H1f10, H1 histone family, member X in Mus musculus

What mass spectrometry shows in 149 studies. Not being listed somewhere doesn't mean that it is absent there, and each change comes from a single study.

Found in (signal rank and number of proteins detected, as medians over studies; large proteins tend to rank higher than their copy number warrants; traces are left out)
- neural progenitor cells: rank 540 of 3700 (2 studies, 340 to 740)
- spinal cord stem cell cultures: rank 650 of 4900 (1 study)
- induced regulatory T cells: rank 620 of 3800 (1 study)
- embryonic cerebral cortex: rank 840 of 6200 (2 studies, 690 to 990)
- cortical projection neurons: rank 450 of 1400 (1 study)
- anterior presomitic mesoderm: rank 1200 of 7500 (1 study)
- posterior presomitic mesoderm: rank 1200 of 7400 (1 study)
- retina: rank 820 of 3100 (7 studies, 200 to 2500)
- preMegE bone marrow progenitors: rank 980 of 4200 (1 study)
- somites: rank 1300 of 7500 (1 study)
- tail tendon: rank 760 of 2300 (1 study)
- primary neurons: rank 1500 of 9200 (1 study)
- neural stem cells: rank 960 of 3400 (1 study)
- MIN6 cells: rank 1600 of 8300 (1 study)
- head: rank 1400 of 5800 (1 study)
- cortical neurons: rank 1400 of 6000 (5 studies, 820 to 2600)
- blood basophils: rank 1200 of 3700 (1 study)
- hematopoietic stem cells: rank 700 of 1200 (1 study)
- cortical cultures: rank 1100 of 2700 (2 studies, 750 to 1400)
- glomerulus: rank 1500 of 5300 (2 studies, 1300 to 1800)
- olfactory bulb: rank 1300 of 3600 (1 study)
- pancreatic epithelial cells: rank 1600 of 5400 (1 study)
- cortical cultures (Mus musculus with Human alphaherpesvirus 1): rank 1400 of 4100 (1 study)
- superior mesenteric artery: rank 1200 of 2400 (1 study)
- spinal cord neural stem cells: rank 1700 of 5400 (1 study)
- spermatogonia: rank 1600 of 4600 (1 study)
- testis: rank 2300 of 8600 (3 studies, 880 to 3500)
- fibroblasts: rank 2000 of 6400 (2 studies, 1900 to 2200)
- embryo: rank 2000 of 5700 (1 study)
- hippocampal neurons: rank 2300 of 7300 (2 studies, 2100 to 2400)
- pluripotent stem cells: rank 2300 of 7000 (1 study)
- midbrain: rank 2000 of 5100 (1 study)
- primary myoblasts: rank 2000 of 5000 (2 studies, 1200 to 2900)
- retinal progenitor cells: rank 2000 of 4700 (1 study)
- preCFU-E bone marrow progenitors: rank 1900 of 4400 (1 study)
- cardiomyocytes: rank 2200 of 5500 (1 study)
- mesangial cells: rank 1800 of 3500 (1 study)
- mIMCD-3 cells: rank 2100 of 4700 (1 study)
- forebrain: rank 2700 of 7600 (1 study)
- embryonic stem cells: rank 2200 of 4900 (13 studies, middle half 2000 to 2700)
- forepaw: rank 1800 of 3500 (1 study)
- C2C12 cells: rank 2600 of 7200 (1 study)
- nucleus pulposus: rank 2000 of 4300 (1 study)
- T cells: rank 2500 of 6100 (1 study)
- LM3 cells: rank 2500 of 5800 (1 study)
- cortico-hippocampal neurons: rank 2200 of 4000 (1 study)
- neocortex: rank 2500 of 5100 (1 study)
- dentate gyrus: rank 2400 of 4700 (1 study)
- alveolar type 2 cells: rank 2200 of 3700 (1 study)
- back skin: rank 2200 of 3600 (1 study)
- brain: rank 3000 of 6300 (14 studies, middle half 2100 to 4000)
- kidney glomerulus: rank 3500 of 8800 (1 study)
- iKras PDAC cells: rank 2700 of 5100 (1 study)
- gastruloids: rank 2700 of 5000 (1 study)
- thymus: rank 3400 of 8000 (1 study)
- embryonic fibroblasts: rank 3200 of 6900 (6 studies, 1100 to 4300)
- Pfa1 cells: rank 2500 of 4100 (1 study)
- cultured hippocampal neurons: rank 2700 of 4400 (1 study)
- KP-1 cells: rank 2400 of 3600 (1 study)
- glomerular endothelial cells: rank 2600 of 4000 (1 study)
- CGR8 cells: rank 3300 of 6000 (1 study)
- LLC cells: rank 3200 of 5500 (1 study)
- brain endothelial cells: rank 2800 of 4300 (3 studies, 1700 to 3400)
- blood progenitor cells: rank 4000 of 8300 (1 study)
- striatum: rank 3100 of 5100 (3 studies, 1500 to 3900)
- spleen: rank 3600 of 6800 (2 studies, 3100 to 4100)
- pancreatic islets: rank 3400 of 5900 (3 studies, 1600 to 3800)
- lung: rank 4100 of 8200 (4 studies, 1300 to 5700)
- liver: rank 3700 of 6600 (4 studies, 2700 to 5900)
- thalamus: rank 4300 of 8800 (1 study)
- cerebral cortex: rank 4100 of 7800 (2 studies, 3100 to 5100)
- lymph node T cells: rank 3900 of 7000 (1 study)
- mast cells: rank 4000 of 6600 (1 study)
- glomeruli: rank 4900 of 9700 (1 study)
- CD4+ T cells: rank 4200 of 7100 (3 studies, 3800 to 4300)
- hippocampus: rank 4100 of 6700 (7 studies, 2500 to 4600)
- bone marrow-derived macrophages: rank 4300 of 7200 (2 studies, 3000 to 5600)
- gonadal adipose tissue: rank 4100 of 6400 (1 study)
- subcutaneous white adipose tissue: rank 4200 of 6100 (1 study)
- hepatoma cells: rank 5000 of 8600 (1 study)
- prefrontal cortex: rank 4300 of 6400 (1 study)
- astrocytes: rank 4300 of 6200 (1 study)
- thoracic aorta: rank 5100 of 7900 (1 study)

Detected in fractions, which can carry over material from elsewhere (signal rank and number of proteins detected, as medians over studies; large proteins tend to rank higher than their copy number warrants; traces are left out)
- leptotene/zygotene spermatocytes, chromatin: rank 100 of 1700 (1 study)
- embryonic stem cells, chromatin: rank 390 of 6100 (2 studies, 280 to 510)
- frontal cortex, synaptosomes: rank 300 of 3000 (1 study)
- pluripotent stem cells, chromatin: rank 700 of 5600 (1 study)
- embryonic stem cells, acid-extracted histones: rank 340 of 1200 (1 study)
- pachytene/diplotene/diakinesis spermatocytes, chromatin: rank 470 of 2000 (1 study)
- early differentiated embryonic stem cells, chromatin: rank 690 of 4200 (1 study)
- brain, pericentric heterochromatin: rank 590 of 2800 (1 study)
- embryonic stem cells, nucleus: rank 960 of 6700 (1 study)
- neocortex, polysomes: rank 520 of 2000 (1 study)
- stem cells, chromatin: rank 970 of 4300 (1 study)
- C2C12 cells, nucleus: rank 1300 of 5800 (1 study)

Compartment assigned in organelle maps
- nucleus, including nuclear pore complex: cortical neurons
- nuclear pore complex/nuclear: primary neurons

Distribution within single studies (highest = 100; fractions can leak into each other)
- mesangial cells 100, glomerular endothelial cells 36
- cerebellum 100, hippocampus 32, cerebral cortex 25
- brain 100, kidney 35, liver 24

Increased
- mTOR inhibitor (2 days) vs normal E4.5 — single pre-implantation mouse embryos — 2x (n=5)
- mTOR inhibitor (48 h) vs untreated — mouse E14 embryonic stem cells — 2.3x (n=3)
- 96 h vs 0 h — mouse embryonic stem cell-derived gastruloids — 1.7x (n=3)
- 120 h vs 0 h — mouse embryonic stem cell-derived gastruloids — 2.6x (n=3)
- 72 h vs 0 h — mouse embryonic stem cell-derived gastruloids — 1.9x (n=3)
- LPS (24 h) vs untreated, in wild type cells — immortalized adult-derived mouse microglial (IMG) cells — 2x (n=3)
- CAG-TFAM overexpression vs control — skeletal muscle of C57BL/6N mice — 3.6x (n=4)
- smooth muscle-specific LRP1 knockout vs wild type — superior mesenteric artery of 14-week-old mice — 1.5x (n=4)

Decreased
- FOXO inhibitor vs none, both under mTOR inhibitor for 2 days — single pre-implantation mouse embryos — 2.7x (n=5)
- FOXO inhibitor vs none, both with L-carnitine under mTOR inhibitor for 5 days — single pre-implantation mouse embryos — 2.2x (n=5)
- 4 weeks vs 1 week of age — brain of C57BL/6J mice — 2x (n=9)
- CD3/CD28 activation for 24 h vs non-stimulated, empty vector — primary CD4+ T cells from mice transduced with an empty vector — 1.7x (n=4)
- CD3/CD28 activation for 48 h vs non-stimulated, empty vector — primary CD4+ T cells from mice transduced with an empty vector — 2.9x (n=4)
- CLPP siRNA vs non-targeting control siRNA — mouse embryonic fibroblasts — 1.6x (n=4)
- CLPP siRNA vs control, both treated with 1.5 mM IMT for 48 h — mouse embryonic fibroblasts — 1.5x (n=4)
- 48 h of epiblast-like cell induction vs untreated — mouse embryonic stem cells (E14TG2a) differentiated towards epiblast-like cells — 1.7x (n=4)
- XO vs XX wild type — female 1.8 XX mouse embryonic stem cells — 1.5x (n=6)
- 48 h vs 0 h — mouse embryonic stem cell-derived gastruloids — 2.7x (n=3)
- 4 weeks vs 1 week of age — kidney of C57BL/6J mice — 6.8x (n=10)
- hepatocyte Tsc1 knockout vs wild type — livers of adult female mice after 24 h fasting — 1.7x (n=4)
- 450 mOsm/l medium vs 350 mOsm/l control, both at 37 °C — quiescent primary lung fibroblasts from mice, grown to confluence in culture — 1.6x (n=2)
- beta-cell Vps41 knockout vs floxed control — pancreatic islets of female mice — 2x (n=3)
- rd10 retinal degeneration vs wild type — retinas of young adult C57BL/6J mice raised in the dark until P28 then in cyclic light — quantified only in wild-type (n=6)
- 4 weeks vs 1 week of age — spleen of C57BL/6J mice — 1.7x (n=10)

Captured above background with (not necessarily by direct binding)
- FUS pull-down vs control pull-down — affinity pull-downs from cultured mouse cells — 4.4x (n=4)
- EdU pulse vs DMSO control, harvested immediately — streptavidin pull-downs of EdU-labelled DNA-bound proteins from murine polyomavirus-infected C57 mouse embryonic fibroblasts — 10x (n=5)
- EdU pulse-chase (2 h) vs DMSO control with 2 h chase — streptavidin pull-downs of EdU-labelled DNA-bound proteins from murine polyomavirus-infected C57 mouse embryonic fibroblasts — 6.6x (n=5)
- Biotin-pd7SK pull-down vs scrambled Biotin-scr control — streptavidin pull-downs with biotinylated RNA oligonucleotides from lysate of mouse NSC-34 cells — 5.9x (n=3)
- anti-α1 IP vs anti-Gria2/3 control IP — immunoprecipitates from mouse olfactory bulb extract — 3x (n=4)

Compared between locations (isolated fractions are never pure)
- brain capillary fraction vs whole brain lysate — Mus musculus — 3.5x higher (n=4)
- BFP-positive vs reporter-negative cells — FACS-sorted cells from mouse embryonic stem cell-derived gastruloids — 1.7x lower (n=3)
- kidney vs brain — Mus musculus — 2.9x lower (n=2)
- liver vs brain — Mus musculus — 4.2x lower (n=2)
- mesangial cells vs endothelial cells — Mus musculus — 2.1x higher (n=5)
- preCFU-E vs preMegE, both wild type — Mus musculus — 3.3x lower (n=3)

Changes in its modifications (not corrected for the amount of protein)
- S130 phosphorylation (Q80ZM5): 6 h of epiblast-like cell induction vs untreated — mouse embryonic stem cells (E14TG2a) differentiated towards epiblast-like cells — quantified only in 6 h (n=4)
- S2 phosphorylation (Q80ZM5): etoposide (0.5 µM, 4 h) vs untreated — mouse embryonic stem cells grown in SILAC medium — 3.8x higher (n=2)